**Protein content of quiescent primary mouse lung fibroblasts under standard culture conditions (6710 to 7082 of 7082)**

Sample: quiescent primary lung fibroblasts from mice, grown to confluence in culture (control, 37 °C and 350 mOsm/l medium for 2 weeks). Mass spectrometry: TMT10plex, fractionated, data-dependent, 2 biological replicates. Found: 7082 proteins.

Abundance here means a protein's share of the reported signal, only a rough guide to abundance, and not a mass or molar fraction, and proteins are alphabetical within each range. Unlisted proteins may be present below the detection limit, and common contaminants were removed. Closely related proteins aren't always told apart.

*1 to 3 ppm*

| Symbol | Accession |
| --- | --- |
| 1110065P20Rik | B1ARW8 |
| 2310061I04Rik | Q497V8 |
| Abca1 | P41233 |
| Abcc5 | Q9R1X5 |
| Acad12 | D3Z7X0 |
| Acvr1 | P37172 |
| Adamts7 | Q68SA9 |
| Afap1l2 | Q5DTU0 |
| Aff1 | O88573 |
| Ahdc1 | Q6PAL7 |
| Alkbh8 | Q80Y20 |
| Amer2 | Q8CCJ4 |
| Apc | Q61315 |
| Arap2 | Q8BZ05 |
| Arb2a | Q3TNH5 |
| Arhgap32 | Q811P8 |
| Armc5 | Q5EBP3 |
| Atrn | Q9WU60 |
| B3gnt9 | Q8VI16 |
| Bahd1 | Q497V6 |
| Baz1a | O88379 |
| Bbc3 | Q99ML1 |
| Bdh1 | Q80XN0 |
| Bmal1 | Q9WTL8 |
| Brd1 | G5E8P1 |
| Btbd1 | P58544 |
| Btbd2 | E9PY28 |
| C2cd5 | Q7TPS5 |
| Cacna1c | F8WJL1 |
| Ccdc126 | Q8BIS8 |
| Ccdc8 | D3YZV8 |
| Cd151 | O35566 |
| Cdc123 | Q8CII2 |
| Cdc27 | A2A6Q5 |
| Cers4 | Q9D6J1 |
| Chtop | Q9CY57 |
| Clk1 | P22518 |
| Cmtm4 | Q8CJ61 |
| Cntrob | Q8CB62 |
| Cpeb3 | Q7TN99 |
| Cracdl | E9Q3M9 |
| Crtc3 | Q91X84 |
| Cyb561a3 | Q6P1H1 |
| Cys1 | Q8R4T1 |
| Cyth2 | P63034 |
| D8Ertd738e | Q8R1F0 |
| Dap | Q91XC8 |
| Dcaf17 | Q3TUL7 |
| Ddb2 | Q99J79 |
| Dennd5b | A2RSQ0 |
| Dgcr8 | Q9EQM6 |
| Dgkq | Q6P5E8 |
| Dgkz | Q80UP3 |
| Dhx32 | Q8BZS9 |
| Dicer1 | Q8R418 |
| Dipk1b | Q99ML4 |
| Disp1 | Q3TDN0 |
| Dlg4 | Q62108 |
| Dmd | P11531 |
| Dnajc14 | Q921R4 |
| Dnal4 | Q9DCM4 |
| Dpm3 | Q9D1Q4 |
| Drosha | Q5HZJ0 |
| Dtna | Q9D2N4 |
| Dzip3 | Q7TPV2 |
| Ebp | P70245 |
| Egln3 | Q91UZ4 |
| Erf | P70459 |
| Errfi1 | Q99JZ7 |
| Evc2 | Q8K1G2 |
| Exd2 | Q8VEG4 |
| Extl3 | Q9WVL6 |
| Fam131b | Q3TY60 |
| Fat4 | Q2PZL6 |
| Fbn2 | Q61555 |
| Fbxw8 | Q8BIA4 |
| Fgfrl1 | Q91V87 |
| Fibp | Q9JI19 |
| Flrt2 | Q8BLU0 |
| Fmnl2 | A2APV2 |
| Fras1 | Q80T14 |
| Fsaf1 | Q8CIL4 |
| Ftsj1 | Q8CBC7 |
| Gemin7 | Q9CWY4 |
| Gfm2 | Q8R2Q4 |
| Gnl2 | Q99LH1 |
| Gon4l | Q9DB00 |
| Gpn3 | Q9D3W4 |
| Haus1 | Q8BHX1 |
| Hemk2 | Q6SKR2 |
| Hfe | P70387 |
| Hhipl1 | Q14DK5 |
| Hira | Q61666 |
| Hus1 | Q8BQY8 |
| Igf2bp3 | Q9CPN8 |
| Jph1 | Q9ET80 |
| Kctd18 | E0CZ26 |
| Kiaa0319l | Q8K135 |
| Kifc1 | Q9QWT9 |
| Klf16 | P58334 |
| Klhdc4 | Q921I2 |
| Lacc1 | Q8BZT9 |
| Leprot | O89013 |
| Lin9 | Q8C735 |
| Lipt2 | Q9D009 |
| Lrrc14 | Q8VC16 |
| Lrrc41 | Q8K1C9 |
| Ltbr | P50284 |
| Lysmd2 | Q9D7V2 |
| Marchf7 | Q9WV66 |
| Mars2 | Q499X9 |
| Mbtps1 | Q9WTZ2 |
| Mcrip2 | Q9CQB2 |
| Mdfic | Q8BX65 |
| Med27 | Q9DB40 |
| Med31 | Q9CXU1 |
| Med7 | Q9CZB6 |
| Megf9 | Q8BH27 |
| Mex3d | Q3UE17 |
| Mga | A2AWL7 |
| Mgrn1 | Q9D074 |
| Mitd1 | Q8VDV8 |
| Mon1a | Q6PDG8 |
| Mpg | Q04841 |
| Mplkip | Q9D011 |
| Msl1 | Q6PDM1 |
| Mtnd4 | P03911 |
| Myo19 | Q5SV80 |
| Mypop | Q8R4U1 |
| Nab1 | Q61122 |
| Nacad | Q5SWP3 |
| Ncbp2as2 | A0A0J9YTR2 |
| Ndst1 | Q3UHN9 |
| Nek4 | Q9Z1J2 |
| Nfatc2ip | O09130 |
| Nfx1 | B1AY10 |
| Nktr | P30415 |
| Notch3 | Q61982 |
| Npm3 | Q9CPP0 |
| Nrg1 | Q6DR98 |
| Nsa2 | Q9CR47 |
| Nsd1 | O88491 |
| Nsd2 | Q8BVE8 |
| Nuak1 | Q641K5 |
| Obscn | A2AAJ9 |
| Ormdl3 | Q9CPZ6 |
| Paat | Q9D2Q3 |
| Pag1 | Q3U1F9 |
| Pagr1a | Q99L02 |
| Paxip1 | Q6NZQ4 |
| Pbx1 | P41778 |
| Pcmtd1 | P59913 |
| Pdzrn3 | Q69ZS0 |
| Pear1 | Q8VIK5 |
| Pheta2 | Q14B98 |
| Piga | Q64323 |
| Pigb | Q9JJQ0 |
| Pitpnm2 | Q6ZPQ6 |
| Pknox1 | O70477 |
| Pkp4 | Q68FH0 |
| Polr2g | P62488 |
| Polr3e | Q9CZT4 |
| Pop4 | Q9CR08 |
| Ppp1r16a | Q923M0 |
| Ppp1r9a | H3BKQ7 |
| Prickle2 | Q80Y24 |
| Prkd3 | Q8K1Y2 |
| Proser2 | Q8C5R2 |
| Prpf40b | Q80W14 |
| Psmb9 | P28076 |
| Purg | Q8R4E6 |
| Pycard | Q9EPB4 |
| Pygm | Q9WUB3 |
| Q8BGC1 | Q8BGC1 |
| Q8K039 | Q8K039 |
| Qpctl | Q8BH73 |
| Rab38 | Q8QZZ8 |
| Rai1 | Q61818 |
| Ralgps2 | Q9ERD6 |
| Rasa4 | Q6PFQ7 |
| Rb1 | P13405 |
| Rbmx2 | Q8R0F5 |
| Reck | Q9Z0J1 |
| Rem1 | O35929 |
| Ric8b | Q80XE1 |
| Rims2 | Q9EQZ7 |
| Rlf | A2A7F4 |
| Rlim | Q9WTV7 |
| Rnf185 | Q91YT2 |
| Rpp38 | Q80UU2 |
| Rrm2 | P11157 |
| Rspry1 | Q8BVR6 |
| Rtf2 | Q99K95 |
| Samd8 | Q9DA37 |
| Scai | Q8C4E7 |
| Scap | Q6GQT6 |
| Serinc1 | Q9QZI8 |
| Setd2 | E9Q5F9 |
| Sgsm3 | Q8VCZ6 |
| Shroom4 | Q1W617 |
| Siah2 | Q06986 |
| Sirt6 | P59941 |
| Six5 | P70178 |
| Skt | A2AQ25 |
| Slc25a46 | Q9CQS4 |
| Slx4 | Q6P1D7 |
| Smarcad1 | Q04692 |
| Smarcd2 | Q99JR8 |
| Smim14 | Q91VT8 |
| Sorbs2 | Q3UTJ2 |
| Sorcs3 | Q8VI51 |
| Srek1ip1 | Q4V9W2 |
| Ssh1 | Q76I79 |
| Ssr3 | Q9DCF9 |
| Stambpl1 | Q76N33 |
| Star | P51557 |
| Supt20h | Q7TT00 |
| Taf11 | Q99JX1 |
| Tatdn3 | Q3U1C6 |
| Tbc1d2 | B1AVH7 |
| Tgfbrap1 | Q3UR70 |
| Tgs1 | Q923W1 |
| Thap11 | Q9JJD0 |
| Timmdc1 | Q8BUY5 |
| Tlr3 | Q99MB1 |
| Tmem134 | Q8R0J4 |
| Tmem160 | Q9D938 |
| Tmem267 | Q8VDR5 |
| Tnks | Q6PFX9 |
| Trim23 | Q8BGX0 |
| Troap | B7ZNG4 |
| Tsc22d3 | Q9Z2S7 |
| Tsku | Q8CBR6 |
| Ttn | A2ASS6 |
| Uba7 | Q9DBK7 |
| Ube2q2 | Q8K2Z8 |
| Ubn1 | Q4G0F8 |
| Ulk3 | Q3U3Q1 |
| Unkl | Q5FWH2 |
| Uvssa | Q9D479 |
| Vgll4 | Q80V24 |
| Wtip | Q7TQJ8 |
| Ydjc | Q14BV6 |
| Yipf6 | Q8BR70 |
| Zbed6 | D2EAC2 |
| Zcchc24 | B2RVL6 |
| Zcrb1 | Q9CZ96 |
| Zfp91 | Q62511 |
| Zfp973 | A2BE20 |
| Zfpm2 | Q8CCH7 |
| Zfyve19 | Q9DAZ9 |
| Zmynd11 | Q8R5C8 |
| Znf24 | Q91VN1 |
| Znf428 | Q8C1M2 |
| Znf654 | Q9DAU9 |
| Znf746 | Q3U133 |
| Znhit6 | Q3UFB2 |
| Zrsr2-ps1 | Q64707 |

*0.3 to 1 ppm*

| Gene name | Accession |
| --- | --- |
| Agbl5 | Q09M02 |
| Anks3 | Q9CZK6 |
| Atf7ip | Q7TT18 |
| Bcl3 | Q9Z2F6 |
| Bptf | A2A655 |
| Brd9 | Q3UQU0 |
| Card10 | P58660 |
| Ccne1 | Q61457 |
| Ccpg1 | Q640L3 |
| Cdc42ep1 | Q91W92 |
| Cdh10 | P70408 |
| Cdkn2aipnl | Q9D211 |
| Crls1 | Q80ZM8 |
| Ctla2b | P12400 |
| Cuedc1 | Q8R3V6 |
| Daam2 | Q80U19 |
| Desi2 | Q9D291 |
| Dgat1 | Q9Z2A7 |
| Dnase1l1 | Q9D7J6 |
| Dusp16 | Q920R2 |
| Dxo | O70348 |
| Eef2k | O08796 |
| Egfl7 | Q9QXT5 |
| Eif2ak3 | Q9Z2B5 |
| Enox2/Enox1 | Q8R0Z2 |
| Eya3 | P97480 |
| Eya4 | Q9Z191 |
| Fbxo38 | Q8BMI0 |
| Fgd1 | P52734 |
| Gas2 | P11862 |
| Gli3 | Q61602 |
| Gm49510 | A0A2R8W6I7 |
| Ice1 | E9Q286 |
| Ier5 | O89113 |
| Ift43 | Q9DA69 |
| Ing5 | Q9D8Y8 |
| Jade1 | Q6ZPI0 |
| Kdm4b | Q91VY5 |
| Kiaa0513 | Q8R0A7 |
| Kif16b | B1AVY7 |
| Klhl26 | Q8BGY4 |
| Lrrc75a | Q7TSF4 |
| Map2k5 | Q9WVS7 |
| Map3k11 | Q80XI6 |
| Map4k1 | P70218 |
| Mapkbp1 | Q6NS57 |
| Mark1 | Q8VHJ5 |
| Mfhas1 | Q3V1N1 |
| Miga1 | Q4QQM5 |
| Nbr1 | P97432 |
| Ncapd3 | Q6ZQK0 |
| Ncaph2 | Q8BSP2 |
| Neurl4 | Q5NCX5 |
| Nfatc3 | P97305 |
| Ninl | Q6ZQ12 |
| Nr1d1 | Q3UV55 |
| Nudt3 | Q9JI46 |
| Paqr7 | Q80ZE4 |
| Pcmtd2 | Q8BHD8 |
| Pcp4l1 | Q6W8Q3 |
| Phf23 | Q8BSN5 |
| Phldb3 | E9QAF4 |
| Pole4 | Q9CQ36 |
| Ppan | Q91YU8 |
| Prdm2 | B9EKQ3 |
| Prrx2 | Q06348 |
| Rasal2 | D3YUS5 |
| Rasgrf2 | P70392 |
| Rbpms2 | Q8VC52 |
| Rell1 | Q8K2J7 |
| Rhbdf2 | Q80WQ6 |
| Rnf139 | Q7TMV1 |
| Rnf6 | Q9DBU5 |
| Rsrp1 | Q3UC65 |
| Sash1 | P59808 |
| Scnm1 | Q8K136 |
| Sfxn5 | Q925N0 |
| Slc7a11 | Q9WTR6 |
| Slc7a6 | Q8BGK6 |
| Snx25 | Q3ZT31 |
| Snx29 | Q9D3S3 |
| Surf2 | P09926 |
| Tab2 | Q99K90 |
| Taf12 | Q8VE65 |
| Tamalin | Q9JJA9 |
| Tead2 | P48301 |
| Tiam1 | Q60610 |
| Tmem223 | Q9CQE2 |
| Tmem67 | Q8BR76 |
| Trps1 | Q925H1 |
| Tubb3 | Q9ERD7 |
| Usp31 | E9Q6Y8 |
| Vangl2 | Q91ZD4 |
| Wdr73 | Q9CWR1 |
| Whamm | Q571B6 |
| Zcchc7 | B1AX39 |
| Zfp292 | Q9Z2U2 |
| Zfpm1 | O35615 |
| Znf513 | Q6PD29 |
| Znhit3 | Q9CQK1 |

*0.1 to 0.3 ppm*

| Gene | Accession |
| --- | --- |
| Adm2 | Q7TNK8 |
| Ankrd13d | Q6PD24 |
| Bicra | F8VPZ9 |
| Ccdc88c | Q6VGS5 |
| Cfap97 | Q6ZPR1 |
| Clca3a1/Clca2 | Q9QX15 |
| Lad1 | P57016 |
| Mettl6 | Q8BVH9 |
| Pitpnc1 | Q8K4R4 |
| Srebf2 | Q3U1N2 |
| Trim46 | Q7TNM2 |
| Ube2e3 | P52483 |

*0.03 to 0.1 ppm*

| Gene name | Protein id |
| --- | --- |
| Il16 | O54824 |
| Smpd1 | Q04519 |

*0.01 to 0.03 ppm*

| Gene | Protein id |
| --- | --- |
| Zbtb47 | E9PZ11 |